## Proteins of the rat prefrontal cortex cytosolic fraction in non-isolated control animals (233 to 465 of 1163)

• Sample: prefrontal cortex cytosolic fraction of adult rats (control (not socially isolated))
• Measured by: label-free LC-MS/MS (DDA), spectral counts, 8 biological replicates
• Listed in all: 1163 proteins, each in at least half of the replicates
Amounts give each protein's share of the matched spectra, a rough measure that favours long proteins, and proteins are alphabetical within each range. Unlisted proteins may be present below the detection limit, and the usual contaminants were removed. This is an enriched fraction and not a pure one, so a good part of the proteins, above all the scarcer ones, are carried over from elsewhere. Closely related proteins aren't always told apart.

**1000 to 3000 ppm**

| symbol | accession | name |
| --- | --- | --- |
| Acat2 | Q5XI22 | Acetyl-CoA acetyltransferase, cytosolic |
| Actr2 | Q5M7U6 | Actin-related protein 2 |
| Acy1a/Acy1b | Q6AYS7 | Aminoacylase-1A |
| Add2 | Q05764 | Beta-adducin |
| Akr1b1 | P07943 | Aldo-keto reductase family 1 member B1 |
| Aldh1b1 | Q66HF8 | Aldehyde dehydrogenase X, mitochondrial |
| Apoe | P02650 | Apolipoprotein E |
| Arpc2 | P85970 | Actin-related protein 2/3 complex subunit 2 |
| Atp5f1c | P35435 | ATP synthase F(1) complex subunit gamma, mitochondrial |
| Blvra | P46844 | Biliverdin reductase A |
| Bpnt1 | Q9Z1N4 | 3'(2'),5'-bisphosphate nucleotidase 1 |
| Calb2 | P47728 | Calretinin |
| Camkv | Q63092 | CaM kinase-like vesicle-associated protein |
| Capza2 | Q3T1K5 | F-actin-capping protein subunit alpha-2 |
| Capzb | Q5XI32 | F-actin-capping protein subunit beta |
| Cotl1 | B0BNA5 | Coactosin-like protein |
| Ddb1 | Q9ESW0 | DNA damage-binding protein 1 |
| Eef1g | Q68FR6 | Elongation factor 1-gamma |
| Epb41l1 | Q9WTP0 | Band 4.1-like protein 1 |
| Etfb | Q68FU3 | Electron transfer flavoprotein subunit beta |
| Ezr | P31977 | Ezrin |
| Fkbp4 | Q9QVC8 | Peptidyl-prolyl cis-trans isomerase FKBP4 |
| Gfap | P47819 | Glial fibrillary acidic protein |
| Gpd1 | O35077 | Glycerol-3-phosphate dehydrogenase [NAD(+)], cytoplasmic |
| Gstm1 | P04905 | Glutathione S-transferase Mu 1 |
| Gsto2/Gsto1 | Q6AXV9 | Glutathione S-transferase omega-2 |
| Gstp1 | P04906 | Glutathione S-transferase P |
| Hibadh | P29266 | 3-hydroxyisobutyrate dehydrogenase, mitochondrial |
| Hint1 | P62959 | Adenosine 5'-monophosphoramidase HINT1 |
| Hnrnpk | P61980 | Heterogeneous nuclear ribonucleoprotein K |
| Idh3g | P41565 | Isocitrate dehydrogenase [NAD] subunit gamma 1, mitochondrial |
| Impa1 | P97697 | Inositol monophosphatase 1 |
| Mapt | P19332 | Microtubule-associated protein tau |
| Mpi | Q68FX1 | Mannose-6-phosphate isomerase |
| Ndufa10 | Q561S0 | NADH dehydrogenase [ubiquinone] 1 alpha subcomplex subunit 10, mitochondrial |
| Nudc | Q63525 | Nuclear migration protein nudC |
| Omp | P08523 | Olfactory marker protein |
| Osbpl1a | Q8K4M9 | Oxysterol-binding protein-related protein 1 |
| Pdhb | P49432 | Pyruvate dehydrogenase E1 component subunit beta, mitochondrial |
| Pea15 | Q5U318 | Astrocytic phosphoprotein PEA-15 |
| Pgd | P85968 | 6-phosphogluconate dehydrogenase, decarboxylating |
| Pgls | P85971 | 6-phosphogluconolactonase |
| Phyhipl | Q6AYN4 | Phytanoyl-CoA hydroxylase-interacting protein-like |
| Ppme1 | Q4FZT2 | Protein phosphatase methylesterase 1 |
| Ppp1ca | P62138 | Serine/threonine-protein phosphatase PP1-alpha catalytic subunit |
| Ppp2cb/Ppp4c | P62716 | Serine/threonine-protein phosphatase 2A catalytic subunit beta isoform |
| Prdx2 | P35704 | Peroxiredoxin-2 |
| Psma1 | P18420 | Proteasome subunit alpha type-1 |
| Rac1 | Q6RUV5 | Ras-related C3 botulinum toxin substrate 1 |
| Rhoa | P61589 | Transforming protein RhoA |
| Rnpep | O09175 | Aminopeptidase B |
| Rufy3 | Q5FVJ0 | Protein RUFY3 |
| S100b | P04631 | Protein S100-B |
| Septin2 | Q91Y81 | Septin-2 |
| Septin3 | Q9WU34 | Neuronal-specific septin-3 |
| Stx1b | P61265 | Syntaxin-1B |
| Trap1 | Q5XHZ0 | Heat shock protein 75 kDa, mitochondrial |
| Txnrd1 | O89049 | Thioredoxin reductase 1, cytoplasmic |
| Wars1 | Q6P7B0 | Tryptophan--tRNA ligase, cytoplasmic |
| Yars1 | Q4KM49 | Tyrosine--tRNA ligase, cytoplasmic |

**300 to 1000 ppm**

| gene | accession | protein |
| --- | --- | --- |
| Aak1 | P0C1X8 | AP2-associated protein kinase 1 |
| Abhd14b | Q6DGG1 | Putative protein-lysine deacylase ABHD14B |
| Abr/Bcr | A0A0G2JTR4 | Active breakpoint cluster region-related protein |
| Acadl | P15650 | Long-chain specific acyl-CoA dehydrogenase, mitochondrial |
| Acly | P16638 | ATP-citrate synthase |
| Acot2 | O55171 | Acyl-coenzyme A thioesterase 2, mitochondrial |
| Actr1a | P85515 | Alpha-centractin |
| Add1 | Q63028 | Alpha-adducin |
| Adh5/Adh7 | P12711 | Alcohol dehydrogenase class-3 |
| Adk | Q64640 | Adenosine kinase |
| Ak4 | Q9WUS0 | Adenylate kinase 4, mitochondrial |
| Aldh4a1 | P0C2X9 | Delta-1-pyrroline-5-carboxylate dehydrogenase, mitochondrial |
| Aldh9a1 | Q9JLJ3 | 4-trimethylaminobutyraldehyde dehydrogenase |
| Ap1m1 | Q32Q06 | AP-1 complex subunit mu-1 |
| Ap2m1 | P84092 | AP-2 complex subunit mu |
| Aprt | P36972 | Adenine phosphoribosyltransferase |
| Arl3 | P37996 | ADP-ribosylation factor-like protein 3 |
| Armt1 | Q6AYT5 | Damage-control phosphatase ARMT1 |
| Arpc1b/Arpc1a | O88656 | Actin-related protein 2/3 complex subunit 1B |
| Asrgl1 | Q8VI04 | Isoaspartyl peptidase/L-asparaginase |
| Ass1 | P09034 | Argininosuccinate synthase |
| Atp1a3 | P06687 | Sodium/potassium-transporting ATPase subunit alpha-3 |
| Atp6v1f | P50408 | V-type proton ATPase subunit F |
| Atxn10 | Q9ER24 | Ataxin-10 |
| Bcat1 | P54690 | Branched-chain-amino-acid aminotransferase, cytosolic |
| Blmh | P70645 | Bleomycin hydrolase |
| C1qbp | O35796 | Complement component 1 Q subcomponent-binding protein, mitochondrial |
| Cacybp | Q6AYK6 | Calcyclin-binding protein |
| Cbr1 | P47727 | Carbonyl reductase [NADPH] 1 |
| Cct4 | Q7TPB1 | T-complex protein 1 subunit delta |
| Cdc37 | Q63692 | Hsp90 co-chaperone Cdc37 |
| Cmpk1 | Q4KM73 | UMP-CMP kinase |
| Cnrip1 | Q5M7A7 | CB1 cannabinoid receptor-interacting protein 1 |
| Cops2 | P61203 | COP9 signalosome complex subunit 2 |
| Cops4 | Q68FS2 | COP9 signalosome complex subunit 4 |
| Coro1b/Coro6 | O89046 | Coronin-1B |
| Coro7 | O35828 | Coronin-7 |
| Cpe | P15087 | Carboxypeptidase E |
| Ctbp1 | Q9Z2F5 | C-terminal-binding protein 1 |
| Ctsb | P00787 | Cathepsin B |
| Ctsd | P24268 | Cathepsin D |
| Cyct/Cycs | P10715 | Cytochrome c, testis-specific |
| Dbi | P11030 | Acyl-CoA-binding protein |
| Dbnl | Q9JHL4 | Drebrin-like protein |
| Dctn2 | Q6AYH5 | Dynactin subunit 2 |
| Ddah2 | Q6MG60 | Putative hydrolase DDAH2 |
| Dlg2 | Q63622 | Disks large homolog 2 |
| Dnm3 | Q08877 | Dynamin-3 |
| Dstn | Q7M0E3 | Destrin |
| Echs1 | P14604 | Enoyl-CoA hydratase, mitochondrial |
| Eef1a2 | P62632 | Elongation factor 1-alpha 2 |
| Efhd2 | Q4FZY0 | EF-hand domain-containing protein D2 |
| Ehd3 | Q8R491 | EH domain-containing protein 3 |
| Erp29 | P52555 | Endoplasmic reticulum resident protein 29 |
| Esd | B0BNE5 | S-formylglutathione hydrolase |
| Fabp3 | P07483 | Fatty acid-binding protein, heart |
| Fabp5 | P55053 | Fatty acid-binding protein 5 |
| Fdps | P05369 | Farnesyl pyrophosphate synthase |
| Gad2 | Q05683 | Glutamate decarboxylase 2 |
| Gap43 | P07936 | Neuromodulin |
| Gars1 | Q5I0G4 | Glycine--tRNA ligase |
| Gnb2 | P54313 | Guanine nucleotide-binding protein G(I)/G(S)/G(T) subunit beta-2 |
| Gnb5 | P62882 | Guanine nucleotide-binding protein subunit beta-5 |
| Grb2 | P62994 | Growth factor receptor-bound protein 2 |
| Gstm5 | Q9Z1B2 | Glutathione S-transferase Mu 5 |
| Gstz1 | P57113 | Maleylacetoacetate isomerase |
| Hadh | Q9WVK7 | Hydroxyacyl-coenzyme A dehydrogenase, mitochondrial |
| Hagh | O35952 | Hydroxyacylglutathione hydrolase, mitochondrial |
| Hapln1 | P03994 | Hyaluronan and proteoglycan link protein 1 |
| Hdhd2 | Q6AYR6 | Haloacid dehalogenase-like hydrolase domain-containing protein 2 |
| Hibch | Q5XIE6 | 3-hydroxyisobutyryl-CoA hydrolase, mitochondrial |
| Hpca | P84076 | Neuron-specific calcium-binding protein hippocalcin |
| Hpcal4 | P35332 | Hippocalcin-like protein 4 |
| Hsd17b10 | O70351 | 3-hydroxyacyl-CoA dehydrogenase type-2 |
| Hspe1 | P26772 | 10 kDa heat shock protein, mitochondrial |
| Itpka/Itpkb | P17105 | Inositol-trisphosphate 3-kinase A |
| Ivd | P12007 | Isovaleryl-CoA dehydrogenase, mitochondrial |
| Lin7a/Lin7b | Q9Z250 | Protein lin-7 homolog A |
| Lonp1 | Q924S5 | Lon protease homolog, mitochondrial |
| Lxn | Q64361 | Latexin |
| Map1b | P15205 | Microtubule-associated protein 1B |
| Map6 | Q63560 | Microtubule-associated protein 6 |
| Mapre2 | Q3B8Q0 | Microtubule-associated protein RP/EB family member 2 |
| Mapre3 | Q5XIT1 | Microtubule-associated protein RP/EB family member 3 |
| Marcks | P30009 | Myristoylated alanine-rich C-kinase substrate |
| Mif | P30904 | Macrophage migration inhibitory factor |
| Mpp2 | D3ZAA9 | MAGUK p55 subfamily member 2 |
| Mpst | P97532 | 3-mercaptopyruvate sulfurtransferase |
| Mtpn | P62775 | Myotrophin |
| Nap1l4 | Q5U2Z3 | Nucleosome assembly protein 1-like 4 |
| Ncan | P55067 | Neurocan core protein |
| Necap1 | P69682 | Adaptin ear-binding coat-associated protein 1 |
| Nfasc | P97685 | Neurofascin |
| Nit1 | Q7TQ94 | Deaminated glutathione amidase |
| Nit2 | Q497B0 | Omega-amidase NIT2 |
| Nln | P42676 | Neurolysin, mitochondrial |
| Nme2 | P19804 | Nucleoside diphosphate kinase B |
| Npm1 | P13084 | Nucleophosmin |
| Nucb1 | Q63083 | Nucleobindin-1 |
| Ola1 | A0JPJ7 | Obg-like ATPase 1 |
| Pacsin2 | Q9QY17 | Protein kinase C and casein kinase substrate in neurons 2 protein |
| Pafah1b2 | O35264 | Platelet-activating factor acetylhydrolase IB subunit alpha2 |
| Pak2 | Q64303 | Serine/threonine-protein kinase PAK 2 |
| Palm | Q920Q0 | Paralemmin-1 |
| Pdcd6ip | Q9QZA2 | Programmed cell death 6-interacting protein |
| Pdha1 | P26284 | Pyruvate dehydrogenase E1 component subunit alpha, somatic form, mitochondrial |
| Pfn2 | Q9EPC6 | Profilin-2 |
| Phyhip | Q568Z9 | Phytanoyl-CoA hydroxylase-interacting protein |
| Plcd1 | P10688 | 1-phosphatidylinositol 4,5-bisphosphate phosphodiesterase delta-1 |
| Pls3 | Q63598 | Plastin-3 |
| Ppm1a | P20650 | Protein phosphatase 1A |
| Ppp2r1b | Q4QQT4 | Serine/threonine-protein phosphatase 2A 65 kDa regulatory subunit A beta isoform |
| Ppp2r2a/Ppp2r2b/Ppp2r2c | P36876 | Serine/threonine-protein phosphatase 2A 55 kDa regulatory subunit B alpha isoform |
| Ppp5c | P53042 | Serine/threonine-protein phosphatase 5 |
| Prdx3 | Q9Z0V6 | Thioredoxin-dependent peroxide reductase, mitochondrial |
| Prepl | Q5HZA6 | Prolyl endopeptidase-like |
| Prkar2a | P12368 | cAMP-dependent protein kinase type II-alpha regulatory subunit |
| Prps2/Prps1 | P09330 | Ribose-phosphate pyrophosphokinase 2 |
| Prpsap2 | O08618 | Phosphoribosyl pyrophosphate synthase-associated protein 2 |
| Psap | P10960 | Prosaposin |
| Psma2 | P17220 | Proteasome subunit alpha type-2 |
| Psma5 | P34064 | Proteasome subunit alpha type-5 |
| Psma6 | P60901 | Proteasome subunit alpha type-6 |
| Psma7 | P48004 | Proteasome subunit alpha type-7 |
| Psmb1 | P18421 | Proteasome subunit beta type-1 |
| Psmb4 | P34067 | Proteasome subunit beta type-4 |
| Psmb5 | P28075 | Proteasome subunit beta type-5 |
| Ptgr2 | Q5BK81 | Prostaglandin reductase 2 |
| Ptprz1 | Q62656 | Receptor-type tyrosine-protein phosphatase zeta |
| Qdpr | P11348 | Dihydropteridine reductase |
| Rab11b/Rab11a | O35509 | Ras-related protein Rab-11B |
| Rab14 | P61107 | Ras-related protein Rab-14 |
| Rab1b | P10536 | Ras-related protein Rab-1B |
| Rab2a | P05712 | Ras-related protein Rab-2A |
| Rab3c | P62824 | Ras-related protein Rab-3C |
| Rab7a | P09527 | Ras-related protein Rab-7a |
| Rad23b | Q4KMA2 | UV excision repair protein RAD23 homolog B |
| Ran/Rasl2-9 | P62828 | GTP-binding nuclear protein Ran |
| Rcn2 | Q62703 | Reticulocalbin-2 |
| Rida | P52759 | 2-iminobutanoate/2-iminopropanoate deaminase |
| Rpsa | P38983 | Small ribosomal subunit protein uS2 |
| Sae1 | Q6AXQ0 | SUMO-activating enzyme subunit 1 |
| Sag/Arrb1 | P15887 | S-arrestin |
| Scp2 | P11915 | Sterol carrier protein 2 |
| Sec31a | Q9Z2Q1 | Protein transport protein Sec31A |
| Sgtb | Q80W98 | Small glutamine-rich tetratricopeptide repeat-containing protein beta |
| Sh3glb2 | Q5PPJ9 | Endophilin-B2 |
| Skp1 | Q6PEC4 | S-phase kinase-associated protein 1 |
| Sncb | Q63754 | Beta-synuclein |
| Sod1 | P07632 | Superoxide dismutase [Cu-Zn] |
| Sod2 | P07895 | Superoxide dismutase [Mn], mitochondrial |
| Sparcl1 | P24054 | SPARC-like protein 1 |
| Srr | Q76EQ0 | Serine racemase |
| St13 | P50503 | Hsc70-interacting protein |
| Stmn1 | P13668 | Stathmin |
| Strap | Q5XIG8 | Serine-threonine kinase receptor-associated protein |
| Tagln | P31232 | Transgelin |
| Tars1 | Q5XHY5 | Threonine--tRNA ligase 1, cytoplasmic |
| Thop1 | P24155 | Thimet oligopeptidase |
| Tiprl | A2VCX1 | TIP41-like protein |
| Tst | P24329 | Thiosulfate sulfurtransferase |
| Tubb3 | Q4QRB4 | Tubulin beta-3 chain |
| Tufm | P85834 | Elongation factor Tu, mitochondrial |
| Txnl1 | Q920J4 | Thioredoxin-like protein 1 |
| Ubb/Rps27a/Uba52/… | P0CG51 | Polyubiquitin-B |
| Ube2n | Q9EQX9 | Ubiquitin-conjugating enzyme E2 N |
| Ube2v2 | Q7M767 | Ubiquitin-conjugating enzyme E2 variant 2 |
| Ubqln1 | Q9JJP9 | Ubiquilin-1 |
| Uchl3 | Q91Y78 | Ubiquitin carboxyl-terminal hydrolase isozyme L3 |
| Vat1 | Q3MIE4 | Synaptic vesicle membrane protein VAT-1 homolog |
| Vps26a | Q6AY86 | Vacuolar protein sorting-associated protein 26A |
| Xpo1 | Q80U96 | Exportin-1 |
| Ykt6 | Q5EGY4 | Synaptobrevin homolog YKT6 |